Title: Protein zwilch (Zwilch) in Drosophila melanogaster

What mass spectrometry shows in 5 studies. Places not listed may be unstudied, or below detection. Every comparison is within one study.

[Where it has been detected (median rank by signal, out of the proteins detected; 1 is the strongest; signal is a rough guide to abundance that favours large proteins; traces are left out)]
* preblastoderm embryo extract [#650 of 2500 (1 study)]
* S2R+ cells [#2600 of 4200 (1 study)]
* prepupa [#4000 of 6900 (1 study)]
* testis [#3800 of 5700 (1 study)]

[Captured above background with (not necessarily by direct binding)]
* anti-GFP pull-downs from ovaries of transgenic Drosophila melanogaster flies; Nanos-GFP pull-down vs GFP alone: 4.8-fold (n=3)